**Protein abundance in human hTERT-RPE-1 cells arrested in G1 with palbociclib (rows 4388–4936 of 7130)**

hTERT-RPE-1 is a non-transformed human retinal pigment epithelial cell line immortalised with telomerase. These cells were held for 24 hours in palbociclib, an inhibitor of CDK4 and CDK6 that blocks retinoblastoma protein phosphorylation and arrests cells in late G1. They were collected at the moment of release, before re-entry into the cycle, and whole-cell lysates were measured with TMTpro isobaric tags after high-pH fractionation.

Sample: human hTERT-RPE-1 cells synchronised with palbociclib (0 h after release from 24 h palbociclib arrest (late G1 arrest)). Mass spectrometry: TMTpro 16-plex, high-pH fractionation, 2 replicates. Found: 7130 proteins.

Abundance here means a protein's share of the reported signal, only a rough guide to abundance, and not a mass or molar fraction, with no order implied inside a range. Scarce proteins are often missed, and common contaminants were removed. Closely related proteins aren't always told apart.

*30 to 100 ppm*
- AAMDC
- AAR2
- ABCB6
- ABCB7
- ABHD11
- ABHD16A
- ABI2
- ABL1
- ABT1
- ACAA2
- ACAD11
- ACTB
- ADAMTS1
- ADAMTS12
- ADGRL4
- AFTPH
- AGA
- AGK
- AGTRAP
- AJUBA
- AKAP1
- AKT3
- ALDH5A1
- ALG11
- ALG9
- AMDHD2
- ANAPC13
- ANAPC2
- ANAPC4
- ANKIB1
- ANKRD40
- AP4B1
- APBB1
- APC
- ARIH2
- ARL6IP4
- ARL8A
- ARMC1
- ARMC10
- ATF6
- ATF7IP
- ATN1
- ATP6AP1
- ATPAF2
- ATXN3
- B2M
- B4GAT1
- BAG1
- BICC1
- BLOC1S2
- BLOC1S3
- BRCA1
- BRCC3
- BRPF1
- BTN2A1
- C15orf40
- C2CD2
- CA13
- CABIN1
- CAMKK2
- CAMLG
- CARHSP1
- CASC3
- CAV2
- CAVIN2
- CBLL1
- CBX4
- CCDC134
- CCDC186
- CCDC92
- CCM2
- CCNDBP1
- CCNT1
- CCS
- CD276
- CD99
- CD99L2
- CDC26
- CDC34
- CDC42EP4
- CDH13
- CDK11B
- CDK5RAP1
- CDKN1A
- CDKN1B
- CDS2
- CEP44
- CEP78
- CFAP298
- CHAC2
- CHD2
- CHD9
- CHEK2
- CHID1
- CHPF
- CHURC1
- CIAO2B
- CISD3
- CLCN3
- CLK3
- CLMP
- CLN5
- CLPTM1L
- CLSTN1
- CMSS1
- CNNM3
- COA6
- COASY
- COL4A2
- COMMD10
- COMMD4
- COMMD7
- COQ8B
- COX7A2L
- CPNE8
- CPSF4
- CRABP2
- CREBBP
- CRELD2
- CROCC
- CSTF2
- CTSK
- CYBC1
- DCAKD
- DCBLD1
- DCTN6
- DCUN1D3
- DDHD2
- DDX55
- DENND3
- DENND4A
- DESI1
- DHTKD1
- DHX33
- DHX34
- DIPK1A
- DMXL1
- DMXL2
- DNAJB2
- DNAJC1
- DNAJC19
- DPCD
- DPF3
- DPH1
- DTNA
- DUS2
- DYNLL2
- DYRK1A
- EEFSEC
- EIF1AD
- EIF4EBP2
- EIF5A2
- ELL
- ENDOG
- ENSA
- EPN2
- ERGIC2
- EXOSC5
- EXT1
- EZH2
- FAHD1
- FAM162A
- FAM234A
- FARP2
- FBXO22
- FBXO28
- FNTB
- FOSL2
- FRA10AC1
- FSD1
- FTL
- FUNDC2
- FZD6
- GAA
- GABARAPL2
- GARRE1
- GATD1
- GCA
- GCSH
- GEMIN2
- GGPS1
- GINS3
- GLCE
- GLI2
- GM2A
- GOLPH3L
- GOSR2
- GPALPP1
- GPAT4
- GPR108
- GPRC5A
- GRB10
- GSKIP
- GSTCD
- GTF2H2
- GUF1
- H1-3
- HAUS4
- HDAC6
- HDHD2
- HDHD5
- HEATR6
- HELZ2
- HIKESHI
- HIRA
- HMG20A
- HMGCL
- HMGN3
- HMGN5
- HMOX1
- HOOK2
- HRAS
- HSD17B7
- IER3IP1
- IFT20
- IFT88
- IKBKE
- IMP3
- INO80
- INTS10
- INTS11
- INTS4
- INTS9
- IQCJ-SCHIP1
- IRAK4
- IRF2
- IRS1
- ISCA1
- ISG20L2
- ITPK1
- JAG1
- JAM2
- KANK1
- KAT7
- KAT8
- KCTD10
- KCTD9
- KDM2A
- KDSR
- KIAA1143
- KIAA2013
- KLHDC4
- KLHL42
- KLHL9
- KNOP1
- KNSTRN
- KRAS
- LAMTOR2
- LAMTOR3
- LARP1B
- LATS1
- LBH
- LCMT2
- LGALSL
- LIMS2
- LOXL1
- LRP12
- LSM1
- LSM4
- LSM7
- LXN
- LYRM4
- LZTS2
- MACO1
- MALSU1
- MAP3K6
- MAP4K3
- MAP9
- MAPK9
- MAPKAP1
- MAPRE3
- MAX
- MB21D2
- MCRIP1
- MEA1
- MEAF6
- MED10
- MED20
- MED22
- MED27
- MED29
- MED6
- MELK
- MEST
- METTL2B
- MFF
- MGRN1
- MID1IP1
- MIDEAS
- MIF4GD
- MLLT1
- MLLT11
- MMAA
- MNAT1
- MOB2
- MOB3A
- MORC3
- MPHOSPH6
- MRPL27
- MRPS12
- MRPS26
- MT1F
- MT1L
- MTFP1
- MTSS2
- MTX3
- MYO19
- MYPN
- N4BP1
- NAXD
- NDUFA11
- NDUFA7
- NDUFB3
- NDUFB4
- NECAP1
- NEK6
- NEMP1
- NEU1
- NFYC
- NGDN
- NIT1
- NOL3
- NRM
- NSL1
- NSMCE3
- NSMCE4A
- NUBP1
- NUP42
- OARD1
- OFD1
- OGFRL1
- OSBPL11
- OSBPL2
- OSBPL6
- OSTC
- OSTM1
- P3H2
- PAG1
- PAM16
- PARG
- PARL
- PCDHGC3
- PCGF5
- PDRG1
- PDXP
- PGGT1B
- PIGG
- PIGK
- PIGU
- PIK3CA
- PIK3CB
- PIK3R1
- PIP4P2
- PISD
- PITPNM1
- PLEKHF2
- PLEKHO2
- PLGRKT
- PLSCR3
- PLXNA1
- PMM1
- POLR2G
- POLR2H
- POLR2I
- PPHLN1
- PRAF2
- PRIM2
- PRMT9
- PSMB9
- PSME3IP1
- PSPH
- PTDSS2
- PTTG1IP
- PUM2
- QPCTL
- QRSL1
- RAB27A
- RAB2B
- RAB4A
- RASSF8
- RBBP9
- RBIS
- RBM33
- RBM42
- RBM7
- RBMS1
- RBP1
- RC3H1
- RCC1L
- RCL1
- REFSEQ:XP_001252647, (Bos taurus) similar to endopin 2B
- RETREG2
- RFX1
- RGL2
- RGS20
- RHOB
- RIC8B
- RIOK1
- RIOX1
- RMDN3
- RMI1
- RMND1
- RNASEH2C
- RNF181
- RNF2
- ROBO1
- RPF1
- RPL36A
- RPP25L
- RPP38
- RPP40
- RPS6KB1
- RPUSD2
- RPUSD3
- RRAGA
- RSL24D1
- RTL8B
- RTTN
- RUSF1
- RWDD2B
- RXRB
- SCO1
- SCPEP1
- SCRN2
- SEC11C
- SELENOO
- SELENOS
- SERINC1
- SERPINE2
- SETD1A
- SGF29
- SGTB
- SH3BP5L
- SH3D19
- SH3PXD2B
- SHCBP1
- SHPK
- SLC25A16
- SLC25A20
- SLC44A2
- SLC7A11
- SLC7A6OS
- SLU7
- SMAD2
- SMC5
- SMYD2
- SNAPIN
- SNRPC
- SNRPE
- SNX33
- SNX8
- SP1
- SP110
- SPDL1
- SPOUT1
- SSNA1
- ST7
- STAMBPL1
- STBD1
- STX16
- STX17
- STX6
- SUDS3
- SURF1
- SYNE3
- SYPL1
- SYVN1
- TAF6
- TBCK
- TBPL1
- TFDP1
- TGFBRAP1
- THOC7
- TIMM17A
- TIMMDC1
- TLK1
- TMED1
- TMEM106B
- TMEM131
- TMEM161A
- TMEM181
- TMEM201
- TMEM205
- TMEM209
- TMEM63B
- TMEM87B
- TMOD2
- TNRC6A
- TOR1B
- TPBG
- TPP1
- TPRG1L
- TPRN
- TPST2
- TRADD
- TRAF6
- TRAFD1
- TRAPPC6B
- TRHDE
- TRIAP1
- TRIM22
- TRIM27
- TRIM44
- TRIM59
- TSC1
- TSR2
- TSR3
- TTC5
- TTI2
- TUBB2A
- UAP1L1
- UBAC1
- UBE2A
- UBE2C
- UBE3B
- UBN1
- UBTD1
- UCK2
- UNC13B
- UQCR10
- UQCRQ
- USP36
- USP46
- UXT
- VKORC1L1
- VMA21
- VPS13D
- WARS2
- WASHC2C
- WBP2
- WDR13
- WDR45
- WDR47
- WDR7
- WIZ
- WRNIP1
- WWP2
- XPNPEP3
- YIPF3
- YRDC
- ZBTB11
- ZFHX4
- ZFP36L2
- ZFYVE1
- ZNF207
- ZNF346
- ZNF451
- ZNF579
- ZNRD2